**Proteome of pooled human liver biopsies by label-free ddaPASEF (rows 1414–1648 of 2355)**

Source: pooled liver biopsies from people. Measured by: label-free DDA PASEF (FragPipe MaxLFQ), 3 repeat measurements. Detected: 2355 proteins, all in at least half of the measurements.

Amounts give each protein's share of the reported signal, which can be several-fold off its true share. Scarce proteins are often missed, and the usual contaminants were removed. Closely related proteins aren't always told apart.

* ACOX3 Peroxisomal acyl-coenzyme A oxidase 3 [O15254] — 56 ppm
* ZYX Zyxin [Q15942] — 56 ppm
* DDX5 Probable ATP-dependent RNA helicase DDX5 [P17844] — 56 ppm
* INF2 Inverted formin-2 [Q27J81] — 56 ppm
* DNAJC13 DnaJ homolog subfamily C member 13 [O75165] — 56 ppm
* IMPA1 Inositol monophosphatase 1 [P29218] — 56 ppm
* SRD5A2 3-oxo-5-alpha-steroid 4-dehydrogenase 2 [P31213] — 56 ppm
* SDSL Serine dehydratase-like [Q96GA7] — 56 ppm
* PITPNA Phosphatidylinositol transfer protein alpha isoform [Q00169] — 56 ppm
* ACOT13 Acyl-coenzyme A thioesterase 13 [Q9NPJ3] — 55 ppm
* SNX1 Sorting nexin-1 [Q13596] — 55 ppm
* DHODH Dihydroorotate dehydrogenase (quinone), mitochondrial [Q02127] — 55 ppm
* FERMT3 Fermitin family homolog 3 [Q86UX7] — 55 ppm
* AIG1 Androgen-induced gene 1 protein [Q9NVV5] — 55 ppm
* SEC24B Protein transport protein Sec24B [O95487] — 55 ppm
* OAT Ornithine aminotransferase, mitochondrial [P04181] — 55 ppm
* F9 Coagulation factor IX [P00740] — 55 ppm
* OXNAD1 Oxidoreductase NAD-binding domain-containing protein 1 [Q96HP4] — 55 ppm
* PTGR3 Prostaglandin reductase 3 [Q8N4Q0] — 55 ppm
* PTPN11 Tyrosine-protein phosphatase non-receptor type 11 [Q06124] — 55 ppm
* SET Protein SET [Q01105] — 55 ppm
* NDUFV2 NADH dehydrogenase [ubiquinone] flavoprotein 2, mitochondrial [P19404] — 55 ppm
* GLRX Glutaredoxin-1 [P35754] — 55 ppm
* SCYL1 N-terminal kinase-like protein [Q96KG9] — 55 ppm
* SLC39A11 Zinc transporter ZIP11 [Q8N1S5] — 55 ppm
* AP1M1 AP-1 complex subunit mu-1 [Q9BXS5] — 54 ppm
* NAP1L1 Nucleosome assembly protein 1-like 1 [P55209] — 54 ppm
* PALMD Palmdelphin [Q9NP74] — 54 ppm
* ILK Scaffold protein ILK [Q13418] — 54 ppm
* IDH3A Isocitrate dehydrogenase [NAD] subunit alpha, mitochondrial [P50213] — 54 ppm
* GFM1 Elongation factor G, mitochondrial [Q96RP9] — 54 ppm
* DHX15 ATP-dependent RNA helicase DHX15 [O43143] — 54 ppm
* AP2A1 AP-2 complex subunit alpha-1 [O95782] — 54 ppm
* MACF1 Microtubule-actin cross-linking factor 1, isoforms 1/2/3/4/5 [Q9UPN3] — 54 ppm
* AGFG1 Arf-GAP domain and FG repeat-containing protein 1 [P52594] — 54 ppm
* FARSA Phenylalanine--tRNA ligase alpha subunit [Q9Y285] — 54 ppm
* C4BPA C4b-binding protein alpha chain [P04003] — 54 ppm
* SRP68 Signal recognition particle subunit SRP68 [Q9UHB9] — 54 ppm
* COQ8A Atypical kinase COQ8A, mitochondrial [Q8NI60] — 54 ppm
* LRBA Lipopolysaccharide-responsive and beige-like anchor protein [P50851] — 54 ppm
* GNE Bifunctional UDP-N-acetylglucosamine 2-epimerase/N-acetylmannosamine kinase [Q9Y223] — 54 ppm
* ST6GAL1 Beta-galactoside alpha-2,6-sialyltransferase 1 [P15907] — 54 ppm
* GCK Hexokinase-4 [P35557] — 54 ppm
* THOP1 Thimet oligopeptidase [P52888] — 54 ppm
* UBQLN1 Ubiquilin-1 [Q9UMX0] — 53 ppm
* PPL Periplakin [O60437] — 53 ppm
* UMPS Uridine 5'-monophosphate synthase [P11172] — 53 ppm
* RPL32 Large ribosomal subunit protein eL32 [P62910] — 53 ppm
* SRSF7 Serine/arginine-rich splicing factor 7 [Q16629] — 53 ppm
* EHD1 EH domain-containing protein 1 [Q9H4M9] — 53 ppm
* CSE1L Exportin-2 [P55060] — 53 ppm
* DNAJB11 DnaJ homolog subfamily B member 11 [Q9UBS4] — 53 ppm
* GLIPR2 Golgi-associated plant pathogenesis-related protein 1 [Q9H4G4] — 53 ppm
* EPN1 Epsin-1 [Q9Y6I3] — 53 ppm
* NOMO3 BOS complex subunit NOMO3 [P69849] — 53 ppm
* CYFIP1 Cytoplasmic FMR1-interacting protein 1 [Q7L576] — 53 ppm
* KTN1 Kinectin [Q86UP2] — 53 ppm
* DDAH2 Putative hydrolase DDAH2 [O95865] — 53 ppm
* EIF4A2 Eukaryotic initiation factor 4A-II [Q14240] — 52 ppm
* ALYREF THO complex subunit 4 [Q86V81] — 52 ppm
* ACTR1B Beta-centractin [P42025] — 52 ppm
* PMPCA Mitochondrial-processing peptidase subunit alpha [Q10713] — 52 ppm
* TOLLIP Toll-interacting protein [Q9H0E2] — 52 ppm
* TMEM126A Transmembrane protein 126A [Q9H061] — 52 ppm
* U2AF2 Splicing factor U2AF 65 kDa subunit [P26368] — 52 ppm
* GBA3 Cytosolic beta-glucosidase [Q9H227] — 52 ppm
* PSMD5 26S proteasome non-ATPase regulatory subunit 5 [Q16401] — 52 ppm
* HNRNPUL2 Heterogeneous nuclear ribonucleoprotein U-like protein 2 [Q1KMD3] — 52 ppm
* GDI1 Rab GDP dissociation inhibitor alpha [P31150] — 52 ppm
* CASK Peripheral plasma membrane protein CASK [O14936] — 52 ppm
* COX7A2L Cytochrome c oxidase subunit 7A2-like, mitochondrial [O14548] — 52 ppm
* TOR1AIP1 Torsin-1A-interacting protein 1 [Q5JTV8] — 52 ppm
* ACP1 Low molecular weight phosphotyrosine protein phosphatase [P24666] — 52 ppm
* SLC16A1 Monocarboxylate transporter 1 [P53985] — 52 ppm
* C5 Complement C5 [P01031] — 52 ppm
* RAB1B Ras-related protein Rab-1B [Q9H0U4] — 52 ppm
* FAM98A Protein FAM98A [Q8NCA5] — 51 ppm
* MEMO1 Protein MEMO1 [Q9Y316] — 51 ppm
* KLC4 Kinesin light chain 4 [Q9NSK0] — 51 ppm
* MPC2 Mitochondrial pyruvate carrier 2 [O95563] — 51 ppm
* PRMT5 Protein arginine N-methyltransferase 5 [O14744] — 51 ppm
* RO60 RNA-binding protein RO60 [P10155] — 51 ppm
* F11R Junctional adhesion molecule A [Q9Y624] — 51 ppm
* NEB Nebulin [P20929] — 51 ppm
* HM13 Signal peptide peptidase [Q8TCT9] — 51 ppm
* CDK5RAP3 CDK5 regulatory subunit-associated protein 3 [Q96JB5] — 51 ppm
* DCTN1 Dynactin subunit 1 [Q14203] — 51 ppm
* MT-ND4 NADH-ubiquinone oxidoreductase chain 4 [P03905] — 51 ppm
* DYSF Dysferlin [O75923] — 51 ppm
* LUM Lumican [P51884] — 51 ppm
* BCKDHB 2-oxoisovalerate dehydrogenase subunit beta, mitochondrial [P21953] — 50 ppm
* FARP1 FERM, ARHGEF and pleckstrin domain-containing protein 1 [Q9Y4F1] — 50 ppm
* SYNPO Synaptopodin [Q8N3V7] — 50 ppm
* PAK2 Serine/threonine-protein kinase PAK 2 [Q13177] — 50 ppm
* LGALS3BP Galectin-3-binding protein [Q08380] — 50 ppm
* VPS29 Vacuolar protein sorting-associated protein 29 [Q9UBQ0] — 50 ppm
* MARS1 Methionine--tRNA ligase, cytoplasmic [P56192] — 50 ppm
* UPF1 Regulator of nonsense transcripts 1 [Q92900] — 50 ppm
* ALDH18A1 Delta-1-pyrroline-5-carboxylate synthase [P54886] — 50 ppm
* EIF2S2 Eukaryotic translation initiation factor 2 subunit 2 [P20042] — 50 ppm
* CGN Cingulin [Q9P2M7] — 50 ppm
* EIF2A Eukaryotic translation initiation factor 2A [Q9BY44] — 50 ppm
* EI24 Etoposide-induced protein 2.4 homolog [O14681] — 50 ppm
* LRRFIP1 Leucine-rich repeat flightless-interacting protein 1 [Q32MZ4] — 50 ppm
* ACSL4 Long-chain-fatty-acid--CoA ligase 4 [O60488] — 49 ppm
* COQ9 Ubiquinone biosynthesis protein COQ9, mitochondrial [O75208] — 49 ppm
* STEAP4 Metalloreductase STEAP4 [Q687X5] — 49 ppm
* AHCYL1 S-adenosylhomocysteine hydrolase-like protein 1 [O43865] — 49 ppm
* STIM1 Stromal interaction molecule 1 [Q13586] — 49 ppm
* STRAP Serine-threonine kinase receptor-associated protein [Q9Y3F4] — 49 ppm
* RUVBL1 RuvB-like 1 [Q9Y265] — 49 ppm
* HEXA Beta-hexosaminidase subunit alpha [P06865] — 49 ppm
* MAP2K1 Dual specificity mitogen-activated protein kinase kinase 1 [Q02750] — 49 ppm
* SERPINF2 Alpha-2-antiplasmin [P08697] — 49 ppm
* TMX1 Thioredoxin-related transmembrane protein 1 [Q9H3N1] — 48 ppm
* YWHAB 14-3-3 protein beta/alpha [P31946] — 48 ppm
* AFDN Afadin [P55196] — 48 ppm
* ATP5MF ATP synthase F(0) complex subunit f, mitochondrial [P56134] — 48 ppm
* FARSB Phenylalanine--tRNA ligase beta subunit [Q9NSD9] — 48 ppm
* EFTUD2 116 kDa U5 small nuclear ribonucleoprotein component [Q15029] — 48 ppm
* EPB41L2 Band 4.1-like protein 2 [O43491] — 48 ppm
* MAPK1 Mitogen-activated protein kinase 1 [P28482] — 48 ppm
* FN3KRP Ketosamine-3-kinase [Q9HA64] — 48 ppm
* USP7 Ubiquitin carboxyl-terminal hydrolase 7 [Q93009] — 48 ppm
* LSP1 Lymphocyte-specific protein 1 [P33241] — 48 ppm
* LIPC Hepatic triacylglycerol lipase [P11150] — 48 ppm
* UBA5 Ubiquitin-like modifier-activating enzyme 5 [Q9GZZ9] — 48 ppm
* PRPF19 Pre-mRNA-processing factor 19 [Q9UMS4] — 48 ppm
* TSPAN9 Tetraspanin-9 [O75954] — 48 ppm
* GSS Glutathione synthetase [P48637] — 48 ppm
* KGD4 Alpha-ketoglutarate dehydrogenase component 4 [P82909] — 48 ppm
* AMPD2 AMP deaminase 2 [Q01433] — 47 ppm
* GJB1 Gap junction beta-1 protein [P08034] — 47 ppm
* LIMA1 LIM domain and actin-binding protein 1 [Q9UHB6] — 47 ppm
* NDUFS6 NADH dehydrogenase [ubiquinone] iron-sulfur protein 6, mitochondrial [O75380] — 47 ppm
* TNXB Tenascin-X [P22105] — 47 ppm
* UROD Uroporphyrinogen decarboxylase [P06132] — 47 ppm
* TWF1 Twinfilin-1 [Q12792] — 47 ppm
* MYL1 Myosin light chain 1/3, skeletal muscle isoform [P05976] — 47 ppm
* EHBP1 EH domain-binding protein 1 [Q8NDI1] — 47 ppm
* PACSIN3 Protein kinase C and casein kinase substrate in neurons protein 3 [Q9UKS6] — 47 ppm
* GSTM4 Glutathione S-transferase Mu 4 [Q03013] — 47 ppm
* KPNA1 Importin subunit alpha-5 [P52294] — 47 ppm
* DDX19B ATP-dependent RNA helicase DDX19B [Q9UMR2] — 47 ppm
* PRTN3 Myeloblastin [P24158] — 47 ppm
* PIR Pirin [O00625] — 47 ppm
* C1R Complement C1r subcomponent [P00736] — 47 ppm
* ADSL Adenylosuccinate lyase [P30566] — 47 ppm
* NDUFB3 NADH dehydrogenase [ubiquinone] 1 beta subcomplex subunit 3 [O43676] — 47 ppm
* ATP5PD ATP synthase peripheral stalk subunit d, mitochondrial [O75947] — 47 ppm
* PALM2AKAP2 PALM2-AKAP2 fusion protein [Q9Y2D5] — 46 ppm
* ATP5MG ATP synthase F(0) complex subunit g, mitochondrial [O75964] — 46 ppm
* PGLS 6-phosphogluconolactonase [O95336] — 46 ppm
* ARF4 ADP-ribosylation factor 4 [P18085] — 46 ppm
* SURF1 Surfeit locus protein 1 [Q15526] — 46 ppm
* CARS1 Cysteine--tRNA ligase, cytoplasmic [P49589] — 46 ppm
* DNAJA2 DnaJ homolog subfamily A member 2 [O60884] — 46 ppm
* ACACA Acetyl-CoA carboxylase 1 [Q13085] — 46 ppm
* ETF1 Eukaryotic peptide chain release factor subunit 1 [P62495] — 46 ppm
* EIF4A3 Eukaryotic initiation factor 4A-III [P38919] — 46 ppm
* PTPA Serine/threonine-protein phosphatase 2A activator [Q15257] — 46 ppm
* UCHL5 Ubiquitin carboxyl-terminal hydrolase isozyme L5 [Q9Y5K5] — 46 ppm
* GALK2 N-acetylgalactosamine kinase [Q01415] — 46 ppm
* TBCB Tubulin-folding cofactor B [Q99426] — 46 ppm
* KRT7 Keratin, type II cytoskeletal 7 [P08729] — 46 ppm
* FUNDC2 FUN14 domain-containing protein 2 [Q9BWH2] — 46 ppm
* CCAR2 Cell cycle and apoptosis regulator protein 2 [Q8N163] — 46 ppm
* VPS26A Vacuolar protein sorting-associated protein 26A [O75436] — 46 ppm
* RAP1B Ras-related protein Rap-1b [P61224] — 46 ppm
* USP47 Ubiquitin carboxyl-terminal hydrolase 47 [Q96K76] — 46 ppm
* RAPH1 Ras-associated and pleckstrin homology domains-containing protein 1 [Q70E73] — 45 ppm
* AGPAT1 1-acyl-sn-glycerol-3-phosphate acyltransferase alpha [Q99943] — 45 ppm
* RPS29 Small ribosomal subunit protein uS14 [P62273] — 45 ppm
* RAB10 Ras-related protein Rab-10 [P61026] — 45 ppm
* SEC16A Protein transport protein Sec16A [O15027] — 45 ppm
* NDUFS3 NADH dehydrogenase [ubiquinone] iron-sulfur protein 3, mitochondrial [O75489] — 45 ppm
* RUVBL2 RuvB-like 2 [Q9Y230] — 45 ppm
* AGPAT2 1-acyl-sn-glycerol-3-phosphate acyltransferase beta [O15120] — 45 ppm
* CRKL Crk-like protein [P46109] — 45 ppm
* TAGLN2 Transgelin-2 [P37802] — 45 ppm
* CTSG Cathepsin G [P08311] — 45 ppm
* NAGA Alpha-N-acetylgalactosaminidase [P17050] — 45 ppm
* CYP2J2 Cytochrome P450 2J2 [P51589] — 45 ppm
* MSRB2 Methionine-R-sulfoxide reductase B2, mitochondrial [Q9Y3D2] — 45 ppm
* SEC63 Translocation protein SEC63 homolog [Q9UGP8] — 44 ppm
* DIAPH1 Protein diaphanous homolog 1 [O60610] — 44 ppm
* CPQ Carboxypeptidase Q [Q9Y646] — 44 ppm
* FBLN1 Fibulin-1 [P23142] — 44 ppm
* ENOSF1 Mitochondrial enolase superfamily member 1 [Q7L5Y1] — 44 ppm
* ANXA11 Annexin A11 [P50995] — 44 ppm
* SDHD Succinate dehydrogenase [ubiquinone] cytochrome b small subunit, mitochondrial [O14521] — 44 ppm
* SCRIB Protein scribble homolog [Q14160] — 44 ppm
* LIPA Lysosomal acid lipase/cholesteryl ester hydrolase [P38571] — 44 ppm
* PLOD3 Multifunctional procollagen lysine hydroxylase and glycosyltransferase LH3 [O60568] — 44 ppm
* HSPG2 Basement membrane-specific heparan sulfate proteoglycan core protein [P98160] — 44 ppm
* LETM1 Mitochondrial proton/calcium exchanger protein [O95202] — 44 ppm
* RRAS Ras-related protein R-Ras [P10301] — 44 ppm
* SNX5 Sorting nexin-5 [Q9Y5X3] — 44 ppm
* IDE Insulin-degrading enzyme [P14735] — 44 ppm
* PLIN4 Perilipin-4 [Q96Q06] — 44 ppm
* CNPY2 Protein canopy homolog 2 [Q9Y2B0] — 43 ppm
* ARMT1 Damage-control phosphatase ARMT1 [Q9H993] — 43 ppm
* ACAD10 Acyl-CoA dehydrogenase family member 10 [Q6JQN1] — 43 ppm
* PLD3 5'-3' exonuclease PLD3 [Q8IV08] — 43 ppm
* SULT1A3 Sulfotransferase 1A3 [P0DMM9] — 43 ppm
* FKBP5 Peptidyl-prolyl cis-trans isomerase FKBP5 [Q13451] — 43 ppm
* GPNMB Transmembrane glycoprotein NMB [Q14956] — 43 ppm
* PSMC6 26S proteasome regulatory subunit 10B [P62333] — 43 ppm
* F12 Coagulation factor XII [P00748] — 43 ppm
* SPCS1 Signal peptidase complex subunit 1 [Q9Y6A9] — 43 ppm
* KCTD12 BTB/POZ domain-containing protein KCTD12 [Q96CX2] — 43 ppm
* TBC1D24 TBC1 domain family member 24 [Q9ULP9] — 43 ppm
* EXOC3L4 Exocyst complex component 3-like protein 4 [Q17RC7] — 43 ppm
* XPO1 Exportin-1 [O14980] — 43 ppm
* EEA1 Early endosome antigen 1 [Q15075] — 43 ppm
* MYLK Myosin light chain kinase, smooth muscle [Q15746] — 43 ppm
* DSTN Destrin [P60981] — 43 ppm
* CFHR2 Complement factor H-related protein 2 [P36980] — 42 ppm
* TMEM43 Transmembrane protein 43 [Q9BTV4] — 42 ppm
* TPM3 Tropomyosin alpha-3 chain [P06753] — 42 ppm
* LMO7 LIM domain only protein 7 [Q8WWI1] — 42 ppm
* FCGR2B Low affinity immunoglobulin gamma Fc region receptor II-b [P31994] — 42 ppm
* BAG6 Large proline-rich protein BAG6 [P46379] — 42 ppm
* PSMD8 26S proteasome non-ATPase regulatory subunit 8 [P48556] — 42 ppm
* PRPF8 Pre-mRNA-processing-splicing factor 8 [Q6P2Q9] — 42 ppm
* IGKV4-1 Immunoglobulin kappa variable 4-1 [P06312] — 42 ppm
* GPX3 Glutathione peroxidase 3 [P22352] — 42 ppm
* BIN1 Myc box-dependent-interacting protein 1 [O00499] — 42 ppm
* TJP1 Tight junction protein 1 [Q07157] — 42 ppm
* HBS1L HBS1-like protein [Q9Y450] — 41 ppm
* SHTN1 Shootin-1 [A0MZ66] — 41 ppm
* ZMPSTE24 CAAX prenyl protease 1 homolog [O75844] — 41 ppm
* COPS6 COP9 signalosome complex subunit 6 [Q7L5N1] — 41 ppm
* TJP2 Tight junction protein 2 [Q9UDY2] — 41 ppm
* NDUFA12 NADH dehydrogenase [ubiquinone] 1 alpha subcomplex subunit 12 [Q9UI09] — 41 ppm